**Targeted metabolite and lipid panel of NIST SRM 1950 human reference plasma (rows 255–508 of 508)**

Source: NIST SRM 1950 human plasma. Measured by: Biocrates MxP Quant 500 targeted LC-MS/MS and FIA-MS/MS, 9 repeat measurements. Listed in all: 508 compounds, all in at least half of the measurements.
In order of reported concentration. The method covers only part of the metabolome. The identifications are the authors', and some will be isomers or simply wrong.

• Indole-3-acetic acid
• Aconitic acid
• SM 16:1;O3
• beta-Alanine
• TG 18:0_32:2
• TG 18:2_33:0
• Cer 18:1;O2/24:0
• TG 18:1_28:1
• PC O-40:4
• TG 18:2_34:4
• TG 16:0_28:1
• TG 17:1_36:3
• LPC 17:0
• TG 20:3_36:3
• TG 18:2_33:2
• TG 14:0_32:2
• TG 16:1_30:1
• TG 20:4_34:3
• Kynurenine
• PC O-42:5
• TG 18:2_38:6
• FA 20:1
• PC 38:0
• TG 20:1_34:2
• TG 18:1_35:3
• TG 16:1_36:5
• TG 18:0_30:0
• TG 20:3_32:1
• FA 20:2
• HexCer 18:1;O2/24:0
• Sarcosine
• TG 18:1_26:0
• PC O-38:2
• TG 22:4_34:2
• Hex3Cer 18:1;O2/16:0
• TG 20:5_34:2
• PC 34:4
• TG 20:3_32:0
• TG 17:0_36:4
• HexCer 18:1;O2/23:0
• TG 16:1_38:5
• TG 18:3_30:0
• TG 18:0_38:6
• CE 20:1
• TG 16:1_38:4
• PC O-40:2
• TG 22:6_32:1
• TG 20:4_30:0
• PC O-38:0
• TG 18:0_36:5
• TG 22:6_32:0
• TG 18:0_30:1
• TG 22:5_32:1
• TG 20:4_32:2
• PC O-40:3
• TG 20:2_32:1
• TG 16:1_33:1
• PC O-34:0
• PC O-44:5
• TG 18:2_35:3
• HexCer 18:1;O2/16:0
• TG 20:5_36:3
• TG 20:5_36:2
• TG 22:5_32:0
• TG 16:0_36:6
• Cer 18:1;O2/24:1
• TG 20:3_36:4
• PC O-44:6
• PC 36:0
• TG 16:0_28:2
• DG 16:1_18:2
• FA 20:3
• TG 17:1_32:1
• TG 17:1_36:4
• PC O-40:1
• Methionine sulfoxide
• TG 20:3_34:3
• TG 18:1_38:7
• Trigonelline
• TG 20:2_32:0
• TG 16:1_38:3
• TG 17:0_32:1
• Cer 18:1;O2/23:0
• TG 16:0_38:1
• TG 18:1_36:6
• TG 20:1_32:1
• Glycochenodeoxycholic acid
• TG 16:0_40:8
• PC O-36:0
• Cer 18:1;O2/22:0
• 2-Aminoadipic acid
• TG 20:4_36:5
• DG 16:0_16:1
• PC O-42:4
• TG 20:3_34:0
• SM 24:1;O3
• TG 16:1_28:0
• PC O-32:2
• TG 17:1_34:3
• PC 32:3
• HexCer 18:2;O2/24:0
• TG 16:0_38:7
• Hex3Cer 18:1;O2/24:1
• TG 20:0_32:3
• TG 17:0_34:3
• Tryptophan betaine
• TG 14:0_38:4
• TG 20:3_32:2
• TG 22:5_34:3
• TG 18:3_38:5
• TG 20:0_32:4
• TG 22:6_34:3
• TG 17:2_36:4
• TG 14:0_38:5
• PC O-42:3
• TG 16:0_37:3
• Xanthine
• TG 18:1_33:3
• Indole-3-propionic acid
• SDMA
• TG 22:4_32:0
• ADMA
• TG 20:2_34:3
• TG 18:3_35:2
• HexCer 18:2;O2/22:0
• TG 14:0_35:2
• PC 36:6
• EPA
• Cer 18:1;O2/16:0
• Glycodeoxycholic acid
• Cer 18:2;O2/24:0
• TG 14:0_35:1
• PC O-38:1
• Hex2Cer 18:1;O2/24:1
• Cer 18:1;O2/20:0;O
• SM 20:2;O2
• PC O-42:2
• PC 42:0
• PC 40:3
• TG 17:2_36:3
• TG 17:2_36:2
• Cer 18:1;O2/25:0
• Glycolithocholic acid sulfate
• TG 20:1_34:0
• LPC 28:1
• PC O-42:1
• TG 20:3_36:5
• TG 20:1_32:2
• CAR 3:0
• TG 20:1_34:3
• DG 17:0_18:1
• PC 42:6
• PC O-44:4
• TG 18:0_38:7
• TG 20:5_34:0
• Chenodeoxycholic acid
• TG 17:2_34:2
• TG 17:2_34:3
• DG 18:2_18:3
• HexCer 18:1;O2/20:0
• TG 18:3_38:6
• Glycocholic acid
• PC O-30:0
• Cer 16:1;O2/22:0
• LPC 26:0
• Hex2Cer 18:1;O2/14:0
• HexCer 18:2;O2/23:0
• TG 20:4_33:2
• PC 40:2
• Cer 18:0;O2/24:0
• TG 20:1_32:3
• PC 42:5
• SM with a 26:1 acyl chain
• LPC 26:1
• PC 42:1
• Cortisol
• Hex2Cer 18:1;O2/24:0
• PC 38:1
• Cer 18:2;O2/22:0
• TG 17:1_36:5
• Hex2Cer 18:1;O2/22:0
• TG 20:1_30:1
• HexCer 18:1;O2/18:0
• TG 17:2_38:5
• CE 14:1
• Hex2Cer 18:1;O2/18:0
• PC O-30:1
• Glycoursodeoxycholic acid
• LPC 24:0
• Cer 18:2;O2/24:1
• PC 42:2
• CAR 4:0
• Cer 18:1;O2/18:0
• Hex3Cer 18:1;O2/22:0
• CE 22:2
• GABA
• TG 22:4_32:2
• PC 42:4
• PC 24:0
• Cer 18:1;O2/20:0
• Cer 16:1;O2/24:0
• Hex3Cer 18:1;O2/18:0
• Cholic acid
• PC O-44:3
• Cer 18:0;O2/24:1
• Hex2Cer 18:1;O2/20:0
• CAR 5:0
• SM with a 26:0 acyl chain
• Taurochenodeoxycholic acid
• CAR 18:1
• Cer 18:2;O2/16:0
• Cer 18:2;O2/23:0
• CAR 16:0
• TG 20:2_36:5
• PC O-30:2
• TG 18:3_33:2
• HexCer 18:1;O2/26:1
• Cer 16:1;O2/23:0
• Cer 18:2;O2/20:0
• 5-Aminovaleric acid
• Cer 18:2;O2/18:0
• Cer 18:1;O2/26:0
• TG 20:4_35:3
• Putrescine
• HexCer 18:1;O2/26:0
• CAR 14:1
• Taurodeoxycholic acid
• CAR 18:2
• Cer 18:1;O2/14:0
• Cer 16:1;O2/20:0
• HexCer 18:1;O2/18:1
• TG 17:2_38:7
• Cer 16:1;O2/18:0
• Taurocholic acid
• HexCer 16:1;O2/22:0
• CAR 18:0
• HexCer 16:1;O2/24:0
• Glycolithocholic acid
• CAR 3:1
• SM 22:3;O2
• Cer 18:1;O2/26:1
• DG 18:1_20:1
• TG 17:1_38:6
• HexCer 18:2;O2/18:0
• HexCer 18:2;O2/20:0
• CAR 4:1
• TG 22:1_32:5
• TG 22:2_32:4
• Hex3Cer 18:1;O2/20:0
• TG 17:1_38:5
• HexCer 18:2;O2/16:0
• Hex2Cer 18:1;O2/26:1
• Anserine
• Taurolithocholic acid